DNA replication licensing factor MCM4 (Mcm4), Mus musculus (entries 1 to 192 of 384)

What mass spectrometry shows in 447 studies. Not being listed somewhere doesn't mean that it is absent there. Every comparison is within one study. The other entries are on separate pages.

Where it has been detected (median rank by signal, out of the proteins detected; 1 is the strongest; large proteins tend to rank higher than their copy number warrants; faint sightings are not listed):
  spermatocytes [no. 130 of 7000 (1 study)]
  bone marrow pro/pre-B cells [no. 100 of 4200 (1 study)]
  MH22a cells [no. 130 of 6300 (1 study)]
  spermatogonia [no. 130 of 5900 (2 studies, 120 to 150)]
  retinal progenitor cells [no. 130 of 4700 (1 study)]
  blood progenitor cells [no. 170 of 8300 (1 study)]
  CLU177 cells [no. 120 of 4100 (1 study)]
  N9 microglia [no. 200 of 6300 (1 study)]
  blood myeloid cells [no. 190 of 6000 (1 study)]
  B16-F10 cells [no. 220 of 7400 (1 study)]
  NSC-34 cells [no. 220 of 6300 (1 study)]
  preMegE bone marrow progenitors [no. 180 of 4200 (1 study)]
  lymph node T cells [no. 240 of 7000 (1 study)]
  Hoxb8-FL cells [no. 150 of 2600 (1 study)]
  embryo head [no. 250 of 7400 (1 study)]
  T-cell blasts [no. 200 of 4100 (1 study)]
  activated CD4+ T cells [no. 210 of 4600 (2 studies, 200 to 220)]
  somites [no. 270 of 7500 (1 study)]
  posterior presomitic mesoderm [no. 270 of 7400 (1 study)]
  neocortex [no. 230 of 5100 (1 study)]
  anterior presomitic mesoderm [no. 280 of 7500 (1 study)]
  head [no. 240 of 5800 (1 study)]
  spinal cord neural stem cells [no. 240 of 5400 (1 study)]
  cytotoxic T cells [no. 270 of 6600 (5 studies, 220 to 290)]
  Th2 cells [no. 300 of 7200 (2 studies, 230 to 380)]
  embryonic stem cells [no. 260 of 4900 (26 studies, middle half 210 to 410)]
  gastruloids [no. 260 of 5000 (1 study)]
  lineage-negative bone marrow cells [no. 240 of 4000 (1 study)]
  hematopoietic stem cells [no. 150 of 1500 (3 studies, 140 to 490)]
  preCFU-E bone marrow progenitors [no. 260 of 4400 (1 study)]
  induced regulatory T cells [no. 240 of 3800 (1 study)]
  mIMCD-3 cells [no. 280 of 5100 (2 studies, 190 to 380)]
  B16 cells [no. 300 of 5600 (1 study)]
  CGR8 cells [no. 310 of 6000 (1 study)]
  hematopoietic progenitor cells [no. 340 of 6600 (1 study)]
  AML cells [no. 320 of 5600 (1 study)]
  Pfa1 cells [no. 280 of 4100 (1 study)]
  LLC cells [no. 320 of 5500 (1 study)]
  muscle satellite cells [no. 230 of 2700 (1 study)]
  kidney medullary cells [no. 290 of 4200 (1 study)]
  MutuDC cells [no. 360 of 6400 (1 study)]
  Ba/F3 cells [no. 320 of 4900 (3 studies, 280 to 360)]
  fetal liver HSPCs [no. 300 of 3800 (1 study)]
  MEF cells [no. 350 of 5100 (1 study)]
  thymus [no. 440 of 7800 (3 studies, 110 to 540)]
  leukemia stem cells [no. 410 of 6100 (2 studies, 320 to 490)]
  activated splenocytes [no. 380 of 5000 (1 study)]
  CD8+ T cells [no. 470 of 6500 (15 studies, middle half 260 to 580)]
  KPK cells [no. 360 of 3700 (1 study)]
  bone marrow monocytes [no. 380 of 4100 (1 study)]
  GT1-7 cells [no. 370 of 3700 (1 study)]
  T cells [no. 430 of 5100 (4 studies, 140 to 1100)]
  CD4+ T cells [no. 490 of 6600 (8 studies, middle half 310 to 780)]
  neural stem cells [no. 390 of 4000 (3 studies, 370 to 610)]
  LSK hematopoietic stem and progenitor cells [no. 240 of 1500 (1 study)]
  LM3 cells [no. 480 of 5800 (1 study)]
  pluripotent stem cells [no. 530 of 7000 (1 study)]
  bone marrow inflammatory monocytes [no. 520 of 6700 (1 study)]
  pre-B cells [no. 350 of 3000 (2 studies, 270 to 440)]
  pancreatic epithelial cells [no. 480 of 5400 (1 study)]
  tail tendon [no. 310 of 2300 (1 study)]
  E0771 cells [no. 510 of 6000 (1 study)]
  cancer-associated fibroblasts [no. 500 of 5500 (1 study)]
  iKras PDAC cells [no. 490 of 5100 (1 study)]
  J774A.1 cells [no. 540 of 5900 (1 study)]
  KP-1 cells [no. 430 of 3600 (1 study)]
  activated B cells [no. 630 of 7800 (2 studies, 500 to 770)]
  bone marrow neutrophils [no. 440 of 3700 (4 studies, 280 to 860)]
  neural progenitor cells [no. 370 of 2400 (3 studies, 69 to 450)]
  lung adenocarcinoma cells [no. 570 of 5500 (1 study)]
  BMA3.1A7 cells [no. 570 of 5500 (1 study)]
  neuroblastoma tumor [no. 700 of 8200 (2 studies, 620 to 780)]
  blastocyst [no. 500 of 4200 (5 studies, 150 to 790)]
  mini-oocytes [no. 610 of 6000 (1 study)]
  Hoxb8 progenitor cells [no. 550 of 4800 (1 study)]
  femur [no. 640 of 6200 (1 study)]
  activated T cells [no. 390 of 2300 (1 study)]
  embryonic fibroblasts [no. 600 of 5300 (24 studies, middle half 440 to 830)]
  forearm bone [no. 660 of 6400 (1 study)]
  NIH-3T3 cells [no. 560 of 4600 (8 studies, middle half 420 to 630)]
  γδT17 cells [no. 660 of 6100 (1 study)]
  Th17 cells [no. 580 of 4600 (2 studies, 460 to 690)]
  NCU10K cells [no. 510 of 3600 (1 study)]
  small cell lung cancer cells [no. 650 of 5700 (1 study)]
  CT26 cells [no. 400 of 2100 (1 study)]
  lung tumor-derived cells [no. 370 of 1800 (1 study)]
  MIN6 cells [no. 660 of 5600 (2 studies, 190 to 1100)]
  fibroblasts [no. 710 of 6400 (2 studies, 230 to 1200)]
  natural killer cells [no. 610 of 4600 (2 studies, 590 to 620)]
  pelvis [no. 710 of 6100 (1 study)]
  RIL-175 cells [no. 410 of 1900 (1 study)]
  ML-1 cells [no. 790 of 7000 (1 study)]
  primary myoblasts [no. 680 of 5000 (2 studies, 640 to 720)]
  colon crypt stem cells [no. 390 of 1600 (1 study)]
  calvaria [no. 660 of 4600 (1 study)]
  BV-2 cells [no. 770 of 6000 (5 studies, 380 to 1300)]
  MPC3 cells [no. 510 of 2500 (1 study)]
  lung tumor [no. 770 of 5500 (1 study)]
  colon (Mus musculus with Citrobacter rodentium) [no. 720 of 4700 (1 study)]
  bone marrow [no. 550 of 2600 (5 studies, 160 to 850)]
  Pfa1 embryonic fibroblasts [no. 470 of 1900 (1 study)]
  spleen B cells [no. 830 of 5900 (2 studies, 770 to 900)]
  AML12 cells [no. 720 of 4100 (3 studies, 160 to 880)]
  cortical projection neurons [no. 430 of 1400 (1 study)]
  intestinal organoids [no. 780 of 4600 (3 studies, 520 to 950)]
  embryonic cerebral cortex [no. 910 of 6200 (2 studies, 810 to 1000)]
  blood basophils [no. 710 of 3700 (1 study)]
  Neuro-2a cells [no. 860 of 5200 (4 studies, 550 to 1300)]
  hepatoma cells [no. 1100 of 8600 (1 study)]
  cardiac outflow tract [no. 960 of 6200 (1 study)]
  RAW264.7 cells [no. 870 of 5100 (4 studies, 590 to 1000)]
  C2C12 cells [no. 950 of 6100 (2 studies, 740 to 1200)]
  round spermatids [no. 960 of 6100 (2 studies, 900 to 1000)]
  naive CD8+ T cells [no. 840 of 4700 (2 studies, 520 to 1200)]
  back skin [no. 750 of 3600 (1 study)]
  skin fibroblasts [no. 920 of 5400 (1 study)]
  Y1 cells [no. 740 of 3400 (1 study)]
  full-grown oocytes [no. 780 of 3800 (2 studies, 630 to 930)]
  spleen T cells [no. 750 of 3300 (1 study)]
  bEnd.3 cells [no. 950 of 5300 (2 studies, 730 to 1200)]
  MII oocytes [no. 950 of 5200 (3 studies, 780 to 2100)]
  spleen [no. 1000 of 6300 (12 studies, middle half 490 to 1400)]
  IMG microglial cells [no. 1200 of 7700 (2 studies, 940 to 1400)]
  immortalized bone marrow-derived macrophages [no. 900 of 4400 (5 studies, 390 to 1900)]
  embryo [no. 1000 of 5400 (2 studies, 280 to 1800)]
  immortalized macrophages [no. 810 of 3400 (2 studies, 560 to 1100)]
  jejunum [no. 1100 of 6700 (2 studies, 920 to 1400)]
  urine [no. 340 of 580 (1 study)]
  naive CD4+ T cells [no. 890 of 3800 (3 studies, 430 to 960)]
  cortical cultures (Mus musculus with Human alphaherpesvirus 1) [no. 920 of 4100 (1 study)]
  bone marrow stromal cells [no. 420 of 800 (1 study)]
  TtT/GF cells [no. 660 of 2000 (1 study)]
  RAW264.7 cells (Mus musculus with Streptococcus suis) [no. 800 of 2800 (1 study)]
  spinal cord macrophages [no. 1400 of 8400 (1 study)]
  cortical neurons (Mus musculus with West Nile virus) [no. 1100 of 4800 (1 study)]
  pancreatic cancer organoids [no. 1100 of 5100 (1 study)]
  B cells [no. 1200 of 6000 (3 studies, 410 to 1800)]
  cardiomyocytes [no. 1100 of 5500 (1 study)]
  cardiac endothelial cells [no. 720 of 2100 (1 study)]
  colon absorptive progenitor cells [no. 640 of 1600 (1 study)]
  morula [no. 770 of 2400 (4 studies, 630 to 1300)]
  testis [no. 1200 of 5900 (7 studies, 760 to 3300)]
  ovary [no. 1300 of 6900 (2 studies, 1100 to 1500)]
  cortical astrocytes [no. 1300 of 6500 (1 study)]
  bone marrow-derived macrophages [no. 1200 of 5600 (10 studies, middle half 760 to 1700)]
  lung neutrophils [no. 1000 of 4000 (2 studies, 790 to 1300)]
  C2C12 myoblasts [no. 690 of 1700 (1 study)]
  preosteoclasts [no. 1300 of 5600 (1 study)]
  forepaw [no. 1000 of 3500 (1 study)]
  8-cell embryo [no. 1100 of 3900 (2 studies, 790 to 1300)]
  Hoxb8-derived neutrophils [no. 1100 of 3900 (1 study)]
  macrophages [no. 1300 of 5500 (2 studies, 800 to 1800)]
  pancreatic cancer cells [no. 1500 of 7100 (1 study)]
  cortical thymic epithelial cells [no. 960 of 2900 (1 study)]
  splenic CD4+ T cells [no. 730 of 1700 (1 study)]
  bone marrow-derived dendritic cells [no. 1000 of 3200 (1 study)]
  ileum [no. 1100 of 3800 (2 studies, 1000 to 1300)]
  mast cells [no. 1500 of 6600 (1 study)]
  inhibitory forebrain neurons [no. 1100 of 3800 (1 study)]
  hepatocellular carcinoma tumor [no. 620 of 1100 (1 study)]
  4-cell embryo [no. 1200 of 3600 (2 studies, 910 to 1400)]
  proximal colon [no. 1500 of 5900 (1 study)]
  distal colon [no. 1500 of 6000 (1 study)]
  Hepa 1-6 cells [no. 1500 of 6100 (2 studies, 1200 to 1900)]
  lens [no. 1100 of 3200 (1 study)]
  colon epithelial cells [no. 1500 of 5800 (4 studies, 510 to 2200)]
  osteoclasts [no. 1200 of 3400 (1 study)]
  marginal zone B cells [no. 1400 of 4900 (1 study)]
  splenic marginal zone B cells [no. 1400 of 4900 (1 study)]
  tenocytes [no. 1600 of 6200 (1 study)]
  cortical neurons [no. 1500 of 5500 (6 studies, 730 to 5800)]
  cortical cultures [no. 1400 of 4200 (1 study)]
  spinal cord stem cell cultures [no. 1500 of 4900 (1 study)]
  late 2-cell embryo [no. 1600 of 5200 (2 studies, 930 to 2200)]
  mammary tumor cells [no. 1100 of 2800 (2 studies, 480 to 1800)]
  Hoxb8-derived macrophages [no. 1600 of 5100 (2 studies, 1500 to 1700)]
  granulosa cells [no. 1300 of 3200 (1 study)]
  colon enterocytes [no. 900 of 1500 (1 study)]
  late 1-cell embryo [no. 1700 of 5200 (2 studies, 900 to 2500)]
  metaphase II oocytes [no. 950 of 1600 (1 study)]
  paw skin [no. 2000 of 6900 (2 studies, 1900 to 2000)]
  synovial fluid cells [no. 1300 of 3100 (1 study)]
  oocytes [no. 1400 of 3600 (4 studies, 1100 to 1700)]
  3T3-L1 adipocytes [no. 1300 of 3000 (1 study)]
  large intestine [no. 2100 of 7300 (1 study)]
  muscle stem cells [no. 1900 of 5900 (2 studies, 700 to 3100)]
  liver endothelial cells [no. 1600 of 4100 (1 study)]
  small intestine [no. 2000 of 6000 (2 studies, 1700 to 2200)]
  1-cell embryo [no. 1300 of 2500 (1 study)]
  oocytes and preimplantation embryos [no. 1300 of 2600 (1 study)]
  alveolar macrophages [no. 1600 of 4000 (1 study)]
  pericytes [no. 1800 of 5000 (1 study)]